**CELE_K12C11.1 – Xaa-Pro dipeptidase, Caenorhabditis elegans**

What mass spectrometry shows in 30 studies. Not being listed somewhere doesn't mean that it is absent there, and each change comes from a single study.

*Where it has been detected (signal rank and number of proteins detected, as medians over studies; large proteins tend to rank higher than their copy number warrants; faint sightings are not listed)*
  whole animal  rank 470 of 4700 (4 studies, 270 to 650)
  whole body  rank 420 of 3300 (8 studies, middle half 380 to 460)
  young adult  rank 450 of 3000 (4 studies, 320 to 510)
  whole organism  rank 520 of 3800 (7 studies, 230 to 680)
  gonad  rank 460 of 2500 (1 study)
  intestine  rank 460 of 2100 (1 study)
  L4 larva  rank 580 of 1700 (1 study)
  adult worm  rank 660 of 2100 (1 study)
  whole worm  rank 780 of 1400 (1 study)
  larva  rank 1800 of 3300 (1 study)

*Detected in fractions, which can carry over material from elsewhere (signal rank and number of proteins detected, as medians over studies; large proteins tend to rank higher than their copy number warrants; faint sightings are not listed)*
  whole-animal lysate, soluble fraction  rank 490 of 4000 (1 study)
  whole animal, insoluble fraction  rank 550 of 3900 (1 study)
  whole-animal lysate, insoluble fraction  rank 530 of 2700 (1 study)

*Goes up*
  L3 larvae (exiting dauer) vs dauer larvae — whole daf-2(e1370) mutant Caenorhabditis elegans larvae — quantified only in L3 larva (n=3)
  adult day 12 vs adult day 2, both control RNAi — whole adult Caenorhabditis elegans worms fed E. coli HT115 — 2.1× (n=5)

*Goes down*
  added Hsp16.2 vs no added chaperone — insoluble fraction of lysate from non-synchronized hsp-17 deletion Caenorhabditis elegans heated at 37 °C — 2.8× (n=4)
  200 µg/mL silica nanoparticles vs water mock control — whole 4-day-old adult Caenorhabditis elegans EG1285 unc-47p::GFP GABAergic reporter worms — 1.7× (n=6)

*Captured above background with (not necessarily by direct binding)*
  anti-Lys48-linked polyubiquitin IP vs anti-FLAG control IP — immunoprecipitates from wild-type Caenorhabditis elegans at day 5 of adulthood — quantified only in K48 polyUb IP (n=3)
  TurboID::PRG-1 pull-down vs TurboID::PIE-1 3'UTR control — TurboID proximity-labelling pull-downs from adult Caenorhabditis elegans — 3.6× (n=3)

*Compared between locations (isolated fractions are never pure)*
  gonad vs intestine, tissue pooled from five worms — Caenorhabditis elegans — 1.9× lower (n=4)
  gonad vs intestine — Caenorhabditis elegans — 2.5× lower (n=3)